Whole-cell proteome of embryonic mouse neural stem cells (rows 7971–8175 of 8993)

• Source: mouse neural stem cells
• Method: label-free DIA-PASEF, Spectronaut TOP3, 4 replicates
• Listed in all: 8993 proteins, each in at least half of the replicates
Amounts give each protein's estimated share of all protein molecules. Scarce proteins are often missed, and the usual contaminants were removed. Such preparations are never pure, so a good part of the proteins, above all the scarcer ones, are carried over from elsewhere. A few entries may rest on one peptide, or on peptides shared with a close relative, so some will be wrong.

7971. Ca8 [P28651] — 6.2 ppm
7972. Dennd2b [Q924W7] — 6.2 ppm
7973. Cbln2 [Q8BGU2] — 6.2 ppm, found in 3 of 4
7974. Borcs7 [Q9CRC6] — 6.2 ppm
7975. Zbtb7a [O88939] — 6.2 ppm
7976. Gfpt2 [Q9Z2Z9] — 6.2 ppm
7977. Pygl [Q9ET01] — 6.2 ppm
7978. Sdc3 [Q64519] — 6.2 ppm
7979. P3h4 [Q8K2B0] — 6.2 ppm
7980. Edrf1 [Q6GQV7] — 6.2 ppm
7981. Oxsm [Q9D404] — 6.2 ppm
7982. Sgo2a [Q7TSY8] — 6.2 ppm
7983. Sdhaf2 [Q8C6I2] — 6.2 ppm
7984. Scmh1 [Q8K214] — 6.2 ppm
7985. Ccdc77 [Q9CZH8] — 6.2 ppm
7986. Tepsin [Q3U3N6] — 6.2 ppm
7987. Eri2 [Q5BKS4] — 6.2 ppm
7988. Tlr13 [Q6R5N8] — 6.2 ppm
7989. G2e3 [Q5RJY2] — 6.2 ppm
7990. Atg9a [Q68FE2] — 6.2 ppm
7991. B3galnt2 [Q8BG28] — 6.2 ppm
7992. Six4 [Q61321] — 6.2 ppm
7993. Cenpc [P49452] — 6.2 ppm
7994. Necab2 [Q91ZP9] — 6.2 ppm
7995. Znf496 [Q5SXI5] — 6.2 ppm
7996. Abhd14b [Q8VCR7] — 6.1 ppm
7997. Bin2 [D3Z6Q9] — 6.1 ppm
7998. Scyl3 [Q9DBQ7] — 6.1 ppm
7999. Bahd1 [Q497V6] — 6.1 ppm
8000. Tbc1d32 [Q3URV1] — 6.1 ppm
8001. Asb1 [Q9WV74] — 6.1 ppm
8002. Btbd10 [Q80X66] — 6.1 ppm
8003. Sirt3 [Q8R104] — 6.1 ppm
8004. Cep164 [Q5DU05] — 6.1 ppm
8005. Rbm48 [Q8K2X2] — 6.1 ppm
8006. Rab11fip4 [Q8BQP8] — 6.1 ppm
8007. Znf431 [E9QAG8] — 6.1 ppm
8008. Prr5l [A2AVJ5] — 6.1 ppm
8009. Ccdc66 [Q6NS45] — 6.1 ppm
8010. Snapc4 [Q8BP86] — 6.1 ppm
8011. Cpeb4 [Q7TN98] — 6.1 ppm
8012. Inava [Q7TN12] — 6.1 ppm
8013. Cacna1s [Q02789] — 6.1 ppm
8014. Tspan33 [Q8R3S2] — 6.1 ppm
8015. Samd10 [Q7TST3] — 6.1 ppm
8016. Usp54 [Q8BL06] — 6.1 ppm
8017. Socs2 [O35717] — 6 ppm
8018. Amotl1 [Q9D4H4] — 6 ppm
8019. Ripor2 [Q80U16] — 6 ppm, found in 3 of 4
8020. Slf1 [Q8R3P9] — 6 ppm
8021. Znf568 [E9PYI1] — 6 ppm
8022. Plek [Q9JHK5] — 6 ppm
8023. Pcgf5 [Q3UK78] — 6 ppm
8024. Mapk10 [Q61831] — 6 ppm
8025. Pfkfb1 [P70266] — 6 ppm
8026. Eogt [Q8BYW9] — 6 ppm
8027. Mbtps1 [Q9WTZ2] — 6 ppm
8028. Cryl1 [Q99KP3] — 6 ppm
8029. Dstyk [Q6XUX1] — 6 ppm
8030. Eepd1 [Q3TGW2] — 6 ppm
8031. Clec14a [Q8VCP9] — 6 ppm
8032. Itga9 [B8JK39] — 5.9 ppm
8033. Capn10 [Q9ESK3] — 5.9 ppm
8034. Ap1g2 [O88512] — 5.9 ppm
8035. Dock2 [Q8C3J5] — 5.9 ppm
8036. Abtb3 [Q6GQW0] — 5.9 ppm
8037. Net1 [Q9Z206] — 5.9 ppm
8038. H3c1 [P68433] — 5.9 ppm
8039. Tmub2 [Q3V209] — 5.9 ppm
8040. Psd3 [Q2PFD7] — 5.9 ppm
8041. Syde1 [Q9DBZ9] — 5.9 ppm
8042. Slc1a2 [P43006] — 5.9 ppm
8043. Maneal [Q6P1J0] — 5.9 ppm
8044. Cecr2 [E9Q2Z1] — 5.9 ppm
8045. Jag1 [Q9QXX0] — 5.9 ppm
8046. Rtel1 [Q0VGM9] — 5.9 ppm
8047. Mon1a [Q6PDG8] — 5.9 ppm
8048. Nphp1 [Q9QY53] — 5.9 ppm
8049. Tox [Q66JW3] — 5.9 ppm
8050. Sppl2b [Q3TD49] — 5.9 ppm
8051. Ipp [P28575] — 5.9 ppm
8052. Cep57l1 [Q8VDS7] — 5.9 ppm, found in 3 of 4
8053. Tyro3 [P55144] — 5.9 ppm
8054. Senp2 [Q91ZX6] — 5.9 ppm
8055. Ttc19 [Q8CC21] — 5.9 ppm
8056. Iqsec3 [Q3TES0] — 5.9 ppm, found in 3 of 4
8057. Shb [Q6PD21] — 5.8 ppm
8058. Pomgnt1 [Q91X88] — 5.8 ppm
8059. Rcan3 [Q9JKK0] — 5.8 ppm
8060. Nlrx1 [Q3TL44] — 5.8 ppm
8061. Cdr2 [P97817] — 5.8 ppm
8062. Dop1b [Q3UHQ6] — 5.8 ppm
8063. Eya4 [Q9Z191] — 5.8 ppm
8064. Ski [Q60698] — 5.8 ppm
8065. Cdc26 [Q99JP4] — 5.8 ppm
8066. Itgb3 [O54890] — 5.8 ppm
8067. Snx21 [Q3UR97] — 5.8 ppm
8068. Mpc1 [P63030] — 5.8 ppm, found in 3 of 4
8069. Myl6b [Q8CI43] — 5.8 ppm
8070. Alg1 [Q921Q3] — 5.8 ppm
8071. Pla2g4a [P47713] — 5.8 ppm
8072. Myo10 [F8VQB6] — 5.8 ppm
8073. Sos2 [Q02384] — 5.8 ppm
8074. Lyst [P97412] — 5.8 ppm
8075. Tmem50a [Q9CXL1] — 5.8 ppm
8076. Rev1 [Q920Q2] — 5.8 ppm
8077. Sgce [O70258] — 5.8 ppm
8078. Poc1b [Q8BHD1] — 5.8 ppm, found in 3 of 4
8079. Cspp1 [B2RX88] — 5.8 ppm
8080. Plcb2 [A3KGF7] — 5.8 ppm
8081. Eml3 [Q8VC03] — 5.8 ppm
8082. Selenom [Q8VHC3] — 5.8 ppm
8083. Ndrg4 [Q8BTG7] — 5.8 ppm
8084. Wwc2 [Q6NXJ0] — 5.8 ppm
8085. Bmper [Q8CJ69] — 5.8 ppm
8086. Peli2 [Q8BST6] — 5.8 ppm
8087. Tspan15 [F7BWT7] — 5.7 ppm
8088. Znf276 [Q8CE64] — 5.7 ppm
8089. Pclo [Q9QYX7] — 5.7 ppm
8090. Zbtb48 [Q1H9T6] — 5.7 ppm
8091. Doc2a [Q7TNF0] — 5.7 ppm, found in 3 of 4
8092. Eef2kmt [Q3UZW7] — 5.7 ppm
8093. Myo1d [Q5SYD0] — 5.7 ppm, found in 2 of 4
8094. Pomt2 [Q8BGQ4] — 5.7 ppm
8095. Sppl3 [Q9CUS9] — 5.7 ppm
8096. Cplane1 [Q8CE72] — 5.7 ppm
8097. Marchf7 [Q9WV66] — 5.7 ppm
8098. Radx [Q8C779] — 5.7 ppm
8099. Cables2 [Q8K3M5] — 5.7 ppm
8100. Slc38a3 [Q9DCP2] — 5.7 ppm, found in 3 of 4
8101. Dusp7 [Q91Z46] — 5.7 ppm
8102. Lmbrd2 [Q8C561] — 5.7 ppm
8103. Ing5 [Q9D8Y8] — 5.7 ppm
8104. Tmem38b [Q9DAV9] — 5.7 ppm
8105. Ttll13 [A4Q9F6] — 5.7 ppm, found in 3 of 4
8106. Znf414 [Q9DCK4] — 5.7 ppm
8107. Slc17a6 [Q8BLE7] — 5.7 ppm
8108. Tmc3 [Q7TQ69] — 5.7 ppm, found in 3 of 4
8109. Pheta1 [Q8BH49] — 5.7 ppm
8110. Cacna2d2 [Q6PHS9] — 5.7 ppm
8111. Znf526 [Q8BI66] — 5.7 ppm
8112. Tdrp [Q8C5P7] — 5.7 ppm, found in 3 of 4
8113. Epc2 [Q8C0I4] — 5.7 ppm
8114. Mindy4 [Q3UQI9] — 5.7 ppm
8115. Galns [Q571E4] — 5.7 ppm
8116. Dnajc14 [Q921R4] — 5.7 ppm
8117. Ramp2 [Q9WUP0] — 5.7 ppm
8118. Ccser2 [Q3UHI0] — 5.7 ppm
8119. Sys1 [Q78S06] — 5.7 ppm
8120. Znf664 [Q4VA44] — 5.7 ppm
8121. Pon3 [Q62087] — 5.7 ppm
8122. Gnb5 [P62881] — 5.6 ppm
8123. Eif4ebp2 [P70445] — 5.6 ppm
8124. Napepld [Q8BH82] — 5.6 ppm
8125. Tnfaip1 [O70479] — 5.6 ppm
8126. Crybg3 [Q80W49] — 5.6 ppm
8127. Snx14 [Q8BHY8] — 5.6 ppm
8128. Nnt [Q61941] — 5.6 ppm
8129. Znf821 [Q6PD05] — 5.6 ppm
8130. Dnase2 [P56542] — 5.6 ppm
8131. Kiz [Q3UXL4] — 5.6 ppm
8132. Per1 [O35973] — 5.6 ppm
8133. Ablim1 [Q8K4G5] — 5.6 ppm
8134. Clk1 [P22518] — 5.6 ppm
8135. Atxn7l3 [A2AWT3] — 5.6 ppm
8136. Nhsl3 [A2A7S8] — 5.6 ppm
8137. Ccdc85b [Q6PDY0] — 5.6 ppm
8138. Rfx4 [Q7TNK1] — 5.6 ppm
8139. Ttc17 [E9PVB5] — 5.6 ppm
8140. Slc4a8 [Q8JZR6] — 5.6 ppm
8141. Ahctf1 [Q8CJF7] — 5.6 ppm
8142. Slc23a2 [Q9EPR4] — 5.6 ppm
8143. Tctn2 [Q2MV57] — 5.6 ppm
8144. Klhl29 [Q80T74] — 5.6 ppm
8145. Pigq [Q9QYT7] — 5.6 ppm
8146. Fkbp14 [P59024] — 5.6 ppm
8147. Hapstr1 [Q14AM7] — 5.6 ppm
8148. Phka1 [P18826] — 5.6 ppm
8149. Osbpl6 [Q8BXR9] — 5.6 ppm
8150. Dhrsx [Q8VBZ0] — 5.6 ppm
8151. Zc3h10 [Q8R205] — 5.6 ppm
8152. Col6a1 [Q04857] — 5.6 ppm
8153. Znf287 [Q9EQB9] — 5.6 ppm, found in 3 of 4
8154. Alg12 [Q8VDB2] — 5.5 ppm
8155. Rgs10 [Q9CQE5] — 5.5 ppm
8156. Ttyh2 [Q3TH73] — 5.5 ppm
8157. Tgfb1i1 [Q62219] — 5.5 ppm
8158. Vps54 [Q5SPW0] — 5.5 ppm
8159. Sncaip [Q99ME3] — 5.5 ppm
8160. Pitpnm1 [O35954] — 5.5 ppm
8161. Hivep1 [Q03172] — 5.5 ppm
8162. Tbc1d20 [Q9D9I4] — 5.5 ppm
8163. Zscan20 [B2KFW1] — 5.5 ppm
8164. Tgm2 [P21981] — 5.5 ppm
8165. Znf667 [Q2TL60] — 5.5 ppm
8166. Ncoa7 [Q6DFV7] — 5.5 ppm
8167. Npr2 [Q6VVW5] — 5.5 ppm
8168. Pag1 [Q3U1F9] — 5.5 ppm
8169. Nell2 [Q61220] — 5.5 ppm
8170. Alas1 [Q8VC19] — 5.5 ppm
8171. Tent4a [Q6PB75] — 5.5 ppm, found in 3 of 4
8172. Ptprd [Q64487] — 5.5 ppm
8173. Cyb561d2 [Q9WUE3] — 5.5 ppm
8174. Abhd5 [Q9DBL9] — 5.5 ppm
8175. Snx7 [Q9CY18] — 5.5 ppm